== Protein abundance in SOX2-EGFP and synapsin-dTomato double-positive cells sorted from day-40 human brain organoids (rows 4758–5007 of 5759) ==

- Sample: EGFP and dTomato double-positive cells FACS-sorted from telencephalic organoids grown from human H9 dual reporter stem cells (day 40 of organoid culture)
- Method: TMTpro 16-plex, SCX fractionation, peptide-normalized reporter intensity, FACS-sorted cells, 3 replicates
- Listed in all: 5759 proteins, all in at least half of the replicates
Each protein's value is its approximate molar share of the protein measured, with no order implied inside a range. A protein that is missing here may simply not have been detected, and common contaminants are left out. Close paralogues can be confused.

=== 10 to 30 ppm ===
- ABCB6 – ATP-binding cassette sub-family B member 6
- ABL1 – Tyrosine-protein kinase ABL1
- ACOX3 – Peroxisomal acyl-coenzyme A oxidase 3
- ADRA2A – Alpha-2A adrenergic receptor
- AFG2B – ATPase family gene 2 protein homolog B
- AKAP1 – A-kinase anchor protein 1, mitochondrial
- AKAP13 – A-kinase anchor protein 13
- ANKHD1 – Ankyrin repeat and KH domain-containing protein 1
- ANXA1 – Annexin A1
- AP3M2 – AP-3 complex subunit mu-2
- ARHGEF11 – Rho guanine nucleotide exchange factor 11
- ARHGEF18 – Rho guanine nucleotide exchange factor 18
- ARMH3 – Armadillo-like helical domain-containing protein 3
- ASCC2 – Activating signal cointegrator 1 complex subunit 2
- ATPAF2 – ATP synthase mitochondrial F1 complex assembly factor 2
- ATRN – Attractin
- B4GALT7 – Beta-1,4-galactosyltransferase 7
- BANP – Protein BANP
- BAZ2A – Bromodomain adjacent to zinc finger domain protein 2A
- BCAR1 – Breast cancer anti-estrogen resistance protein 1
- BCL9L – B-cell CLL/lymphoma 9-like protein
- BCOR – BCL-6 corepressor
- BEND3 – BEN domain-containing protein 3
- C1orf174 – UPF0688 protein C1orf174
- CAMK2A – Calcium/calmodulin-dependent protein kinase type II subunit alpha
- CAND2 – Cullin-associated NEDD8-dissociated protein 2
- CARD19 – Caspase recruitment domain-containing protein 19
- CASP7 – Caspase-7
- CCDC117 – Coiled-coil domain-containing protein 117
- CCDC174 – Coiled-coil domain-containing protein 174
- CCP110 – Centriolar coiled-coil protein of 110 kDa
- CDC42BPA – Serine/threonine-protein kinase MRCK alpha
- CDK13 – Cyclin-dependent kinase 13
- CENPF – Centromere protein F
- CEP131 – Centrosomal protein of 131 kDa
- CEP57 – Centrosomal protein of 57 kDa
- CHD9 – Chromodomain-helicase-DNA-binding protein 9
- CHEK1 – Serine/threonine-protein kinase Chk1
- CHM – Rab proteins geranylgeranyltransferase component A 1
- CIAO3 – Cytosolic iron-sulfur assembly component 3
- CLK4 – Dual specificity protein kinase CLK4
- COL18A1 – Collagen alpha-1(XVIII) chain
- CPT1C – Palmitoyl thioesterase CPT1C
- CTBS – Di-N-acetylchitobiase
- CUEDC2 – CUE domain-containing protein 2
- CWC25 – Pre-mRNA-splicing factor CWC25 homolog
- DAGLB – Diacylglycerol lipase-beta
- DCP1B – mRNA-decapping enzyme 1B
- DDX51 – ATP-dependent RNA helicase DDX51
- DERPC – Decreased expression in renal and prostate cancer protein
- DHRS7B – Dehydrogenase/reductase SDR family member 7B
- DLG1 – Disks large homolog 1
- DOCK1 – Dedicator of cytokinesis protein 1
- DPP9 – Dipeptidyl peptidase 9
- DUS2 – tRNA-dihydrouridine(20) synthase [NAD(P)+]-like
- DVL3 – Segment polarity protein dishevelled homolog DVL-3
- EDIL3 – EGF-like repeat and discoidin I-like domain-containing protein 3
- EHD3 – EH domain-containing protein 3
- ENGASE – Cytosolic endo-beta-N-acetylglucosaminidase
- ETV6 – Transcription factor ETV6
- EXTL3 – Exostosin-like 3
- FANCI – Fanconi anemia group I protein
- FBXO6 – F-box only protein 6
- FCHO2 – F-BAR domain only protein 2
- FDX1 – Adrenodoxin, mitochondrial
- FDX2 – Ferredoxin-2, mitochondrial
- FEM1B – Protein fem-1 homolog B
- FHIP1B – FHF complex subunit HOOK-interacting protein 1B
- GBA2 – Non-lysosomal glucosylceramidase
- GDPGP1 – GDP-D-glucose phosphorylase 1
- GET1 – Guided entry of tail-anchored proteins factor 1
- GFOD1 – Glucose-fructose oxidoreductase domain-containing protein 1
- GGT7 – Glutathione hydrolase 7
- GINS1 – DNA replication complex GINS protein PSF1
- GIT2 – ARF GTPase-activating protein GIT2
- GLCE – D-glucuronyl C5-epimerase
- GOLGA4 – Golgin subfamily A member 4
- GPN2 – GPN-loop GTPase 2
- GPR107 – Protein GPR107
- GPR89A – Golgi pH regulator A
- GRB10 – Growth factor receptor-bound protein 10
- GSE1 – Genetic suppressor element 1
- GTF2H3 – General transcription factor IIH subunit 3
- GXYLT1 – Glucoside xylosyltransferase 1
- HECW1 – E3 ubiquitin-protein ligase HECW1
- HMGCR – 3-hydroxy-3-methylglutaryl-coenzyme A reductase
- HNMT – Histamine N-methyltransferase
- HNRNPA1L2 – Heterogeneous nuclear ribonucleoprotein A1-like 2
- HTRA1 – Serine protease HTRA1
- HYI – Putative hydroxypyruvate isomerase
- IFI16 – Gamma-interferon-inducible protein 16
- IFT122 – Intraflagellar transport protein 122 homolog
- IFT70A – Intraflagellar transport protein 70A
- IFT74 – Intraflagellar transport protein 74 homolog
- ITGB8 – Integrin beta-8
- ITPK1 – Inositol-tetrakisphosphate 1-kinase
- JUN – Transcription factor Jun
- KANSL2 – KAT8 regulatory NSL complex subunit 2
- KBTBD2 – Kelch repeat and BTB domain-containing protein 2
- KBTBD6 – Kelch repeat and BTB domain-containing protein 6
- KCMF1 – E3 ubiquitin-protein ligase KCMF1
- KCTD6 – BTB/POZ domain-containing protein KCTD6
- KDM2B – Lysine-specific demethylase 2B
- KIAA1191 – Putative monooxygenase p33MONOX
- KIF1B – Kinesin-like protein KIF1B
- KIF2C – Kinesin-like protein KIF2C
- KLHDC2 – Kelch domain-containing protein 2
- KLHL9 – Kelch-like protein 9
- L3MBTL2 – Lethal(3)malignant brain tumor-like protein 2
- LCMT2 – tRNA wybutosine-synthesizing protein 4
- LENG1 – Leukocyte receptor cluster member 1
- LIMCH1 – LIM and calponin homology domains-containing protein 1
- LIMK1 – LIM domain kinase 1
- LIN37 – Protein lin-37 homolog
- LIN54 – Protein lin-54 homolog
- MAGT1 – Dolichyl-diphosphooligosaccharide--protein glycosyltransferase subunit MAGT1
- MAN1A2 – Mannosyl-oligosaccharide 1,2-alpha-mannosidase IB
- MAN1B1 – Endoplasmic reticulum mannosyl-oligosaccharide 1,2-alpha-mannosidase
- MAN2C1 – Alpha-mannosidase 2C1
- MAPKAPK3 – MAP kinase-activated protein kinase 3
- MARS2 – Methionine--tRNA ligase, mitochondrial
- MBNL1 – Muscleblind-like protein 1
- MDN1 – Midasin
- MED14 – Mediator of RNA polymerase II transcription subunit 14
- METTL9 – Protein-L-histidine N-pros-methyltransferase
- MFGE8 – Lactadherin
- MIER1 – Mesoderm induction early response protein 1
- MIOS – GATOR2 complex protein MIOS
- MKLN1 – Muskelin
- MSL3 – MSL complex subunit 3
- MTA3 – Metastasis-associated protein MTA3
- MTG1 – Mitochondrial ribosome-associated GTPase 1
- MTMR14 – Phosphatidylinositol-3,5-bisphosphate 3-phosphatase MTMR14
- MTMR2 – Phosphatidylinositol-3,5-bisphosphate 3-phosphatase MTMR2
- MYO9B – Unconventional myosin-IXb
- NAA16 – N-alpha-acetyltransferase 16, NatA auxiliary subunit
- NEUROD6 – Neurogenic differentiation factor 6
- NF1 – Neurofibromin
- NFIX – Nuclear factor 1 X-type
- NKAP – NF-kappa-B-activating protein
- NOL8 – Nucleolar protein 8
- NRDE2 – Nuclear exosome regulator NRDE2
- NSUN6 – tRNA (cytosine(72)-C(5))-methyltransferase NSUN6
- NUB1 – NEDD8 ultimate buster 1
- NVL – Nuclear valosin-containing protein-like
- OBI1 – ORC ubiquitin ligase 1
- OSBPL5 – Oxysterol-binding protein-related protein 5
- PAK5 – Serine/threonine-protein kinase PAK 5
- PANX1 – Pannexin-1
- PCGF3 – Polycomb group RING finger protein 3
- PDE4DIP – Myomegalin
- PDZD8 – PDZ domain-containing protein 8
- PDZRN3 – E3 ubiquitin-protein ligase PDZRN3
- PFKFB3 – 6-phosphofructo-2-kinase/fructose-2,6-bisphosphatase 3
- PHF1 – PHD finger protein 1
- PHKB – Phosphorylase b kinase regulatory subunit beta
- PIGO – GPI ethanolamine phosphate transferase 3, catalytic subunit
- PJA2 – E3 ubiquitin-protein ligase Praja-2
- PLCL2 – Inactive phospholipase C-like protein 2
- PLXNA2 – Plexin-A2
- PLXNA4 – Plexin-A4
- PNMA2 – Paraneoplastic antigen Ma2
- POC1A – POC1 centriolar protein homolog A
- PODXL – Podocalyxin
- POGLUT3 – Protein O-glucosyltransferase 3
- POLR1G – DNA-directed RNA polymerase I subunit RPA34
- POLR3B – DNA-directed RNA polymerase III subunit RPC2
- POLR3E – DNA-directed RNA polymerase III subunit RPC5
- PRC1 – Protein regulator of cytokinesis 1
- PRKAR1B – cAMP-dependent protein kinase type I-beta regulatory subunit
- PRR12 – Proline-rich protein 12
- PRR14 – Proline-rich protein 14
- PSD3 – PH and SEC7 domain-containing protein 3
- PSME4 – Proteasome activator complex subunit 4
- PTPN2 – Tyrosine-protein phosphatase non-receptor type 2
- PTPRZ1 – Receptor-type tyrosine-protein phosphatase zeta
- PUS3 – tRNA pseudouridine(38/39) synthase
- RABGAP1L – Rab GTPase-activating protein 1-like
- RACGAP1 – Rac GTPase-activating protein 1
- RAPGEF2 – Rap guanine nucleotide exchange factor 2
- RBM23 – Probable RNA-binding protein 23
- RFX5 – DNA-binding protein RFX5
- RGS12 – Regulator of G-protein signaling 12
- RLF – Zinc finger protein Rlf
- RLIG1 – RNA ligase 1
- RNASEH2C – Ribonuclease H2 subunit C
- RNF169 – E3 ubiquitin-protein ligase RNF169
- ROGDI – Protein rogdi homolog
- SBNO1 – Protein strawberry notch homolog 1
- SENP1 – Sentrin-specific protease 1
- SEPSECS – O-phosphoseryl-tRNA(Sec) selenium transferase
- SERINC1 – Serine incorporator 1
- SHB – SH2 domain-containing adapter protein B
- SIGMAR1 – Sigma non-opioid intracellular receptor 1
- SLC17A5 – Sialin
- SLC25A23 – Mitochondrial adenyl nucleotide antiporter SLC25A23
- SLC25A25 – Mitochondrial adenyl nucleotide antiporter SLC25A25
- SLFN5 – Schlafen family member 5
- SMC5 – Structural maintenance of chromosomes protein 5
- SMC6 – Structural maintenance of chromosomes protein 6
- SMG1 – Serine/threonine-protein kinase SMG1
- SNX18 – Sorting nexin-18
- SPDL1 – Protein Spindly
- SPHK2 – Sphingosine kinase 2
- SPIRE1 – Protein spire homolog 1
- SRCIN1 – SRC kinase signaling inhibitor 1
- STARD7 – StAR-related lipid transfer protein 7, mitochondrial
- STK24 – Serine/threonine-protein kinase 24
- STK26 – Serine/threonine-protein kinase 26
- TAPBP – Tapasin
- TBC1D22B – TBC1 domain family member 22B
- TBL1X – F-box-like/WD repeat-containing protein TBL1X
- TEX264 – Testis-expressed protein 264
- TFAP2C – Transcription factor AP-2 gamma
- TIGD1 – Tigger transposable element-derived protein 1
- TIMELESS – Protein timeless homolog
- TK2 – Thymidine kinase 2, mitochondrial
- TLE1 – Transducin-like enhancer protein 1
- TMEM161B – Transmembrane protein 161B
- TMEM87A – Transmembrane protein 87A
- TRAPPC9 – Trafficking protein particle complex subunit 9
- TRIM67 – Tripartite motif-containing protein 67
- TRMT11 – tRNA (guanine(10)-N(2))-methyltransferase TRMT11
- TSPYL4 – Testis-specific Y-encoded-like protein 4
- TTC13 – Tetratricopeptide repeat protein 13
- TTC27 – Tetratricopeptide repeat protein 27
- UBN1 – Ubinuclein-1
- UBR3 – E3 ubiquitin-protein ligase UBR3
- UEVLD – Ubiquitin-conjugating enzyme E2 variant 3
- UNC13B – Protein unc-13 homolog B
- USP19 – Ubiquitin carboxyl-terminal hydrolase 19
- UTP20 – Small subunit processome component 20 homolog
- VMA22 – Vacuolar ATPase assembly protein VMA22
- WDFY3 – WD repeat and FYVE domain-containing protein 3
- WDR74 – WD repeat-containing protein 74
- WDR76 – WD repeat-containing protein 76
- WWOX – WW domain-containing oxidoreductase
- XPO6 – Exportin-6
- ZC3H8 – Zinc finger CCCH domain-containing protein 8
- ZDHHC13 – Palmitoyltransferase ZDHHC13
- ZDHHC4 – Palmitoyltransferase ZDHHC4
- ZFPM2 – Zinc finger protein ZFPM2
- ZHX2 – Zinc fingers and homeoboxes protein 2
- ZKSCAN8 – Zinc finger protein with KRAB and SCAN domains 8
- ZNF121 – Zinc finger protein 121
- ZNF189 – Zinc finger protein 189
- ZNF622 – Cytoplasmic 60S subunit biogenesis factor ZNF622
- ZNHIT2 – Zinc finger HIT domain-containing protein 2
- ZSWIM9 – Uncharacterized protein ZSWIM9
- ZZEF1 – Zinc finger ZZ-type and EF-hand domain-containing protein 1